PP_3901 – DUF1654 domain-containing protein in Pseudomonas putida

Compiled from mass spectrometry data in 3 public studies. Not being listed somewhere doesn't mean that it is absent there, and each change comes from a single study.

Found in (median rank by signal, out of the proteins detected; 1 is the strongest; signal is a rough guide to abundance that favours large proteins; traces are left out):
cultured cells	rank 1800 of 2800 (2 studies, 1100 to 2500)

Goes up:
Pseudomonas putida KT2440 strain HGL0496 cultured in M9 glucose medium | isoprenol vs no isoprenol | quantified only in 0496 isoprenol (n=3)
Pseudomonas putida KT2440 strain HGL0500 cultured in M9 glucose medium | isoprenol vs no isoprenol | quantified only in 0500 isoprenol (n=3)

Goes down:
Pseudomonas putida KT2440 isoprenol-producing CRISPRi strains | CRISPRi of PP_0812, PP_0815 vs control strain | 2× (n=3)
Pseudomonas putida KT2440 isoprenol-producing CRISPRi strains | CRISPRi of PP_0812, PP_1769 vs control strain | 1.8× (n=3)
Pseudomonas putida KT2440 isoprenol-producing CRISPRi strains | CRISPRi of PP_0813, PP_0814, PP_1769 vs control strain | 1.9× (n=3)
Pseudomonas putida KT2440 isoprenol-producing CRISPRi strains | CRISPRi of PP_0813, PP_0815, PP_1317 vs control strain | 2× (n=3)
Pseudomonas putida KT2440 isoprenol-producing CRISPRi strains | CRISPRi of PP_0813, PP_1769, PP_4189 vs control strain | 2.7× (n=3)
Pseudomonas putida KT2440 cells | 50 uM PQQ vs DMSO, start-phase culture | 2.6× (n=4)